## sult2st2 (Sulfotransferase), Danio rerio

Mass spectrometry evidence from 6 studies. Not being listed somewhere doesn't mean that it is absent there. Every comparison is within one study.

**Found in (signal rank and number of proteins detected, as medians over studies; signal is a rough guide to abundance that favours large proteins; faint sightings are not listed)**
- liver | no. 370 of 3000 (2 studies, 320 to 410)
- testis | no. 710 of 1100 (1 study)
- larva | no. 2100 of 6000 (1 study)
- sperm | no. 2000 of 4700 (1 study)
- larval trunk | no. 3300 of 5700 (1 study)
- embryo | no. 4100 of 7700 (1 study)